## slc38a10, Solute carrier family 38 member 10 isoform X2, Danio rerio

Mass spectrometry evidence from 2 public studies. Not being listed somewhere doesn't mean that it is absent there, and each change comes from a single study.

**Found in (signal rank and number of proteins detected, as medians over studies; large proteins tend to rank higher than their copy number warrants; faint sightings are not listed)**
• sperm; rank 2800 of 4700 (1 study)

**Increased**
• day 28 (late stationary phase) vs day 4 (early exponential phase), in zebrafish PAC2 embryonic cell line cultured cells: 2.4x (n=3)
• day 18 (early stationary phase) vs day 7 (mid-exponential phase), in zebrafish PAC2 embryonic cell line cultured cells: 2x (n=3)